# selA (L-seryl-tRNA(Sec) selenium transferase), Escherichia coli [P0A821]

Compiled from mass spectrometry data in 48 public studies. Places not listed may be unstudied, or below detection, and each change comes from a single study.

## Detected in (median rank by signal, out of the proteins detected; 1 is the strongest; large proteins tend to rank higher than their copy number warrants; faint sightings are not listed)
- cultured cells [rank 920 of 2000 (41 studies, middle half 810 to 1200)]
- cultured cells (Escherichia coli with Escherichia virus T7) [rank 1100 of 2700 (1 study)]
- biofilm [rank 1000 of 2100 (2 studies, 940 to 1100)]
- cultured cells (Escherichia coli with Eggerthella lenta) [rank 840 of 1300 (1 study)]
- cultured cells (Escherichia coli with Escherichia phage hildybeyeler) [rank 1500 of 2400 (1 study)]

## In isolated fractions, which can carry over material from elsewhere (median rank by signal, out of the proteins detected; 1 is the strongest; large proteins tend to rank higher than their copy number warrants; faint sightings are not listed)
- cultured cells, 30S ribosomal particles [rank 75 of 1000 (1 study)]
- cultured cells, 40S particles [rank 240 of 1000 (1 study)]
- cultured cells, 20S particles [rank 280 of 1100 (1 study)]

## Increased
- exponential phase vs lag phase, in OOPS interphase (protein-RNA adducts) from UV-cross-linked Escherichia coli K-12 DH5α cells grown in M9LB medium: 2x (n=3)

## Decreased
- K4M* strain vs K4e parental strain, in engineered formatotrophic Escherichia coli K4 strains: 2.3x (n=3)
- evolved K4Me2 vs K4e parental strain, in engineered formatotrophic Escherichia coli K4 strains: 2.1x (n=3)

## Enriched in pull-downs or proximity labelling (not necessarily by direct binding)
- PL4 probe enrichment vs DMSO, in probe-labelled proteins enriched from live Escherichia coli K12 ΔpdxJ cells: 52x (n=3)
- PL5 probe enrichment vs DMSO, in probe-labelled proteins enriched from live Escherichia coli K12 ΔpdxJ cells: 35x (n=3)
- PL6 probe enrichment vs DMSO, in probe-labelled proteins enriched from live Escherichia coli K12 ΔpdxJ cells: 5.9x (n=3)
- PL7 probe enrichment vs DMSO, in probe-labelled proteins enriched from live Escherichia coli K12 ΔpdxJ cells: 31x (n=3); this study has 4 more such comparisons